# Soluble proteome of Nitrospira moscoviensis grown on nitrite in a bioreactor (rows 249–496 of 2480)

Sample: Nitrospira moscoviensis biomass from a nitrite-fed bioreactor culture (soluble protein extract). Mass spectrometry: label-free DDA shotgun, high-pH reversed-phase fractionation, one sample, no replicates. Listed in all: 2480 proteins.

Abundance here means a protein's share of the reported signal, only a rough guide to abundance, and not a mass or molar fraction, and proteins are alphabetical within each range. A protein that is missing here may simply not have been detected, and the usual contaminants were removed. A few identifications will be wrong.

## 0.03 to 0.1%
  acsA (Acetyl-CoA synthetase)
  arc (Proteasome-associated ATPase)
  argC (N-acetyl-gamma-glutamyl-phosphate reductase)
  aroQ (3-dehydroquinate dehydratase)
  arsC (Arsenate reductase)
  asd (Aspartate-semialdehyde dehydrogenase)
  aspC (Aminotransferase)
  aspS (Aspartate--tRNA(Asp/Asn) ligase)
  atpC (ATP synthase epsilon chain)
  atpG (ATP synthase gamma chain)
  capD (UDP-glucose 4-epimerase)
  carB (Carbamoyl-phosphate synthase large chain)
  comE (Sulfopyruvate decarboxylase beta subunit)
  ctpA (Carboxy-terminal-processing protease)
  dop (Pup deamidase/depupylase)
  dxr (1-deoxy-D-xylulose 5-phosphate reductoisomerase)
  dxs (1-deoxy-D-xylulose-5-phosphate synthase)
  fabD (Malonyl CoA-acyl carrier protein transacylase)
  fabF (3-oxoacyl-[acyl-carrier-protein] synthase 2)
  fabG (3-oxoacyl-[acyl-carrier-protein] reductase)
  fabZ (3-hydroxyacyl-[acyl-carrier-protein] dehydratase FabZ)
  ftsH (ATP-dependent zinc metalloprotease FtsH)
  fumC (Fumarate hydratase class II)
  fur (Ferric uptake regulation protein)
  galU (UTP--glucose-1-phosphate uridylyltransferase)
  gatA (Glutamyl-tRNA(Gln) amidotransferase subunit A)
  gatB (Aspartyl/glutamyl-tRNA(Asn/Gln) amidotransferase subunit B)
  gcvT (Aminomethyltransferase)
  gdhA (Glutamate dehydrogenase)
  glgC1 (Glucose-1-phosphate adenylyltransferase)
  glmS (Glutamine--fructose-6-phosphate aminotransferase [isomerizing])
  gltD (Glutamate synthase)
  glyA (Serine hydroxymethyltransferase)
  gnd (6-phosphogluconate dehydrogenase (Decarboxylating))
  greA (Transcription elongation factor GreA)
  grpE (Protein GrpE)
  gspG (General secretion pathway protein G)
  guaA (GMP synthase [glutamine-hydrolyzing])
  guaB (Inosine-5'-monophosphate dehydrogenase)
  hisD (Histidinol dehydrogenase)
  hupS (Putative NiFe hydrogenase small subunit)
  ihfB (Integration host factor (IHF) DNA-binding protein beta subunit)
  ileS (Isoleucine--tRNA ligase)
  ilvE (Branched-chain-amino-acid aminotransferase)
  infA (Translation initiation factor IF-1)
  infC (Translation initiation factor IF-3)
  iscA (FeS cluster assembly protein)
  iscX (Iron-sulfur cluster assembly protein IscX)
  ispG (4-hydroxy-3-methylbut-2-en-1-yl diphosphate synthase (flavodoxin))
  ispH (4-hydroxy-3-methylbut-2-enyl diphosphate reductase)
  leuC (3-isopropylmalate dehydratase large subunit)
  leuD (3-isopropylmalate dehydratase small subunit)
  liaR (Transcriptional regulatory protein LiaR)
  lpxA (Acyl-[acyl-carrier-protein]--UDP-N-acetylglucosamine O-acyltransferase)
  lpxD (UDP-3-O-acylglucosamine N-acyltransferase)
  ltaA (L-allo-threonine aldolase)
  lysA (Diaminopimelate decarboxylase)
  lysC (Aspartokinase)
  manB (Bifunctional Phosphomannomutase/phosphoglucomutase)
  mdh (Malate dehydrogenase)
  metF (Methylenetetrahydrofolate reductase)
  metG (Methionine--tRNA ligase)
  moaB (Molybdenum cofactor biosynthesis protein B)
  moeA (Molybdopterin biosynthesis protein MoeA)
  mrcA (Penicillin-binding protein 1A)
  mtnA (Methylthioribose-1-phosphate isomerase)
  MUR (GDP-mannose 4 6-dehydratase)
  nagZ (Beta-N-acetylglucosaminidase)
  ndk (Nucleoside diphosphate kinase)
  nifA (Nif-specific regulatory protein NifA)
  NITMOv2_0022 (Multidrug efflux system protein)
  NITMOv2_0023 (STAS domain-containing protein)
  NITMOv2_0037 (Putative pterin-4-alpha-carbinolamine dehydratase)
  NITMOv2_0117 (TniQ domain-containing protein)
  NITMOv2_0186 (Uncharacterized protein)
  NITMOv2_0249 (Uncharacterized protein)
  NITMOv2_0334 (Putative Sulfite reductase contains SirA-like domain)
  NITMOv2_0432 (YCII-related domain-containing protein)
  NITMOv2_0453 (Putative Lactoylglutathione lyase)
  NITMOv2_0455 (OsmC family protein)
  NITMOv2_0457 (YCII-related domain-containing protein)
  NITMOv2_0506 (ATP-binding protein)
  NITMOv2_0572 (DUF5666 domain-containing protein)
  NITMOv2_0694 (Ferredoxin)
  NITMOv2_0712 (Phosphate transport regulator)
  NITMOv2_0732 (Uncharacterized protein)
  NITMOv2_0736 (Uncharacterized protein)
  NITMOv2_0737 (Uncharacterized protein)
  NITMOv2_0738 (Putative Cytochrome c)
  NITMOv2_0746 (Novel STAND NTPase 5 domain-containing protein)
  NITMOv2_0845 (Putative HIT-like protein)
  NITMOv2_0851 (Putative Peptidase M48 Ste24p)
  NITMOv2_0866 (Putative Peptidyl-prolyl cis-trans isomerase D)
  NITMOv2_0944 (Putative Aminomethyltransferase glycine cleavage system T protein)
  NITMOv2_1023 (DUF5667 domain-containing protein)
  NITMOv2_1099 (Putative regulatory protein FmdB zinc ribbon domain-containing protein)
  NITMOv2_1111 (DUF1844 domain-containing protein)
  NITMOv2_1125 (GatB/YqeY domain-containing protein)
  NITMOv2_1138 (Uncharacterized protein)
  NITMOv2_1168 (Response regulatory domain-containing protein)
  NITMOv2_1172 (DUF4340 domain-containing protein)
  NITMOv2_1249 (ANTAR domain-containing protein)
  NITMOv2_1271 (Putative nitrate ABC transporter nitrate binding protein NrtA)
  NITMOv2_1384 (Ferredoxin--NAD(+) reductase)
  NITMOv2_1387 (Putative Histidine kinase contains GAF domain)
  NITMOv2_1429 (Uncharacterized protein)
  NITMOv2_1470 (DUF465 domain-containing protein)
  NITMOv2_1689 (Putative Periplasmic chaperone Skp)
  NITMOv2_1740 (Gamma-glutamylcyclotransferase)
  NITMOv2_1763 (BFN domain-containing protein)
  NITMOv2_2049 (Putative Murein lipoprotein (Modular protein))
  NITMOv2_2064 (Dioxygenase ferredoxin subunit)
  NITMOv2_2089 (Heat shock protein Hsp20 family)
  NITMOv2_2172 (Heat shock protein Hsp20 family)
  NITMOv2_2231 (Outer membrane lipoprotein BamD-like domain-containing protein)
  NITMOv2_2288 (PorV/PorQ family protein)
  NITMOv2_2289 (Lipoprotein)
  NITMOv2_2302 (ACT domain-containing protein)
  NITMOv2_2400 (Molybdopterin synthase sulfur carrier subunit)
  NITMOv2_2403 (MPN domain-containing protein)
  NITMOv2_2410 (Putative Heavy metal efflux pump CzcA family Acriflavine resistance protein B)
  NITMOv2_2411 (Putative Acriflavine resistance protein A)
  NITMOv2_2412 (Putative Outer membrane protein TolC)
  NITMOv2_2413 (Uncharacterized protein)
  NITMOv2_2436 (Response regulator CheY like)
  NITMOv2_2480 (IPT/TIG domain-containing protein)
  NITMOv2_2530 (Uncharacterized protein)
  NITMOv2_2687 (Putative RsbT co-antagonist protein rsbRA)
  NITMOv2_2703 (Histidine kinase)
  NITMOv2_2883 (Uncharacterized protein)
  NITMOv2_3173 (PIN domain-containing protein)
  NITMOv2_3174 (Uncharacterized protein)
  NITMOv2_3179 (Uncharacterized protein)
  NITMOv2_3236 (Cupin type-2 domain-containing protein)
  NITMOv2_3250 (YhdP central domain-containing protein)
  NITMOv2_3301 (KOW domain-containing protein)
  NITMOv2_3302 (Methylaspartate mutase)
  NITMOv2_3340 (DUF262 domain-containing protein)
  NITMOv2_3419 (HTH luxR-type domain-containing protein)
  NITMOv2_3472 (Putative periplasmic serine endoprotease DegP-like)
  NITMOv2_3502 (C-methyltransferase)
  NITMOv2_3540 (Putative Outer membrane protein assembly factor YaeT)
  NITMOv2_3595 (Putative N-carbamoyl-D-amino acid hydrolase)
  NITMOv2_3603 (Putative Oligoendopeptidase F)
  NITMOv2_3647 (Sulfatase-modifying factor enzyme-like domain-containing protein)
  NITMOv2_3684 (Peptidase C14 caspase domain-containing protein)
  NITMOv2_3723 (DUF5069 domain-containing protein)
  NITMOv2_3779 (Uncharacterized protein)
  NITMOv2_3785 (Uncharacterized protein)
  NITMOv2_3836 (Pentapeptide repeat protein)
  NITMOv2_3859 (CBS domain-containing protein)
  NITMOv2_3924 (Uncharacterized protein)
  NITMOv2_4015 (Lipoprotein)
  NITMOv2_4041 (Response regulatory domain-containing protein)
  NITMOv2_4065 (Urate oxidase N-terminal domain-containing protein)
  NITMOv2_4077 (Glutathionylspermidine synthase pre-ATP-grasp-like domain-containing protein)
  NITMOv2_4091 (Putative Response regulator CheY-like)
  NITMOv2_4118 (Lipoprotein)
  NITMOv2_4131 (Hemoglobin-like protein HbN (Modular protein) (Modular protein))
  NITMOv2_4165 (Putative UDP-glucose 4-epimerase)
  NITMOv2_4172 (Cell division protein ZapA)
  NITMOv2_4189 (Uncharacterized protein)
  NITMOv2_4299 (NAD-dependent aldehyde dehydrogenase)
  NITMOv2_4333 (Putative Thioredoxin)
  NITMOv2_4420 (Uncharacterized protein)
  NITMOv2_4457 (Transcriptional regulator LuxR family)
  NITMOv2_4488 (Putative 2Fe-2S ferredoxin)
  NITMOv2_4496 (HEAT repeat domain-containing protein)
  NITMOv2_4549 (Putative VacJ-like lipoprotein)
  NITMOv2_4575 (Putative general secretion pathway protein D)
  NITMOv2_4593 (Putative Peptidase M20)
  NITMOv2_4613 (Uncharacterized protein)
  NITMOv2_4628 (Peptidylprolyl isomerase)
  NITMOv2_4640 (LemA family protein)
  NITMOv2_4833 (Putative Lipoprotein TraT related)
  nuoG (NADH-quinone oxidoreductase)
  oxaA (Membrane protein insertase YidC)
  parB (Chromosomal partitioning protein ParB)
  pepA (Probable cytosol aminopeptidase)
  pepP (Xaa-Pro aminopeptidase)
  pgk (Phosphoglycerate kinase)
  pheA (p-protein bifunctional chorismate mutase/prephenate dehydratase)
  pheS (Phenylalanine--tRNA ligase alpha subunit)
  pheT (Phenylalanyl-tRNA synthetase beta chain)
  phnW (2-aminoethylphosphonate aminotransferase)
  polA (DNA polymerase I)
  ppiC (Peptidyl-prolyl cis-trans isomerase)
  proA (Gamma-glutamyl phosphate reductase)
  proS (Proline--tRNA ligase)
  purL (Phosphoribosylformylglycinamidine synthase subunit PurL)
  pycB (Pyruvate carboxylase subunit B)
  rfaEa (D-beta-D-heptose 7-phosphate kinase domain I of bifunctional protein HldE)
  rny (Ribonuclease Y)
  rplB (50S ribosomal protein L2)
  rplE (50S ribosomal protein L5)
  rplF (50S ribosomal protein L6)
  rplI (50S ribosomal protein L9)
  rplK (50S ribosomal protein L11)
  rplN (50S ribosomal protein L14)
  rplO (50S ribosomal protein L15)
  rplU (50S ribosomal protein L21)
  rplX (50S ribosomal protein L24)
  rpmE (50S ribosomal protein L31)
  rpoN (RNA polymerase sigma-54 (Sigma N) factor)
  rpsC (30S ribosomal protein S3)
  rpsI (30S ribosomal protein S9)
  rpsL (30S ribosomal protein S12)
  rpsP (30S ribosomal protein S16)
  rpsR (30S ribosomal protein S18)
  secD (Protein translocase subunit SecD)
  serS (Serine--tRNA ligase)
  ssb (Single-stranded DNA-binding protein)
  tal (Probable transaldolase)
  tatA (Sec-independent protein translocase protein TatA)
  tcmO (Tetracenomycin polyketide synthesis 8-O-methyl transferase TcmO)
  thiC (Phosphomethylpyrimidine synthase)
  thiG (Thiazole synthase)
  thrS (Threonine--tRNA ligase)
  topA (DNA topoisomerase 1)
  trpS (Tryptophan--tRNA ligase)
  udg (UDP-glucose 6-dehydrogenase)
  ybaB (Nucleoid-associated protein NITMOv2_0205)
  yjjK (Fused putative transporter subunits of ABC superfamily)
  yrbD (Putative ABC transporter periplasmic binding component ATP-dependent toluene efflux transporter)
  yvqK (Cob(I)yrinic acid a c-diamide adenosyltransferase)

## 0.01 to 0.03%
  argD (Acetylornithine aminotransferase)
  atoC (Acetoacetate metabolism regulatory protein AtoC)
  cysNC (Sulfate adenylyltransferase subunit 1)
  murC (UDP-N-acetylmuramate--L-alanine ligase)
  NITMOv2_0275 (Glucose-6-phosphate isomerase)
  NITMOv2_0925 (Uncharacterized protein)
  NITMOv2_1764 (BFN domain-containing protein)
  NITMOv2_2050 (Putative regulatory protein FmdB zinc ribbon domain-containing protein)
  NITMOv2_3300 (DUF6754 domain-containing protein)
  NITMOv2_3323 (Putative Signal peptide peptidase SppA)
  NITMOv2_3618 (Teneurin NHL domain-containing protein)
  NITMOv2_3912 (Response regulatory domain-containing protein)
  NITMOv2_4099 (Cupin)
  NITMOv2_4554 (Outer membrane protein beta-barrel domain-containing protein)
  NITMOv2_4561 (TIGR00266 family protein)
  NITMOv2_4586 (DUF5666 domain-containing protein)
  nuoD (NADH-quinone oxidoreductase subunit D)
  pdxJ (Pyridoxine 5'-phosphate synthase)
  pepM (Phosphoenolpyruvate mutase)
  pmbA (Peptidase U62)
  rplA (50S ribosomal protein L1)
  rpsK (30S ribosomal protein S11)
  yqjG (S-transferase)